# TUBA1 (Tubulin alpha-1 chain), Chlamydomonas reinhardtii

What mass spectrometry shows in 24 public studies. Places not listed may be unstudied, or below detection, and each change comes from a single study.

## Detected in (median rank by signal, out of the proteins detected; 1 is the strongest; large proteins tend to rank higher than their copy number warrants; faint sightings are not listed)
  cultured cells: rank 37 of 2600 (17 studies, middle half 26 to 46)

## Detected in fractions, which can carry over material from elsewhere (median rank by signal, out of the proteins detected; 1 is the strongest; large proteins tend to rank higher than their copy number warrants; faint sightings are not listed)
  cilia: rank 2 of 1000 (2 studies, 1 to 2)
  flagella, membrane and matrix: rank 3 of 560 (1 study)
  cultured cells, cilia: rank 9 of 820 (1 study)
  cultured cells, membranes: rank 28 of 1800 (1 study)
  cultured cells, thylakoids: rank 56 of 2200 (1 study)
  cultured cells, nucleus: rank 29 of 460 (1 study)
  thylakoids, BN-PAGE gel region: rank 200 of 820 (1 study)
  cultured cells, thylakoid membranes: rank 320 of 1300 (1 study)

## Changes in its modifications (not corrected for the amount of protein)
  T349 phosphorylation (P09204): Chlamydomonas reinhardtii cells grown photoautotrophically in TP medium (strains CC-124, CC-125 and CC-4375 IFT46::YFP); high light for 24 h vs normal light: 2.7x higher (n=12)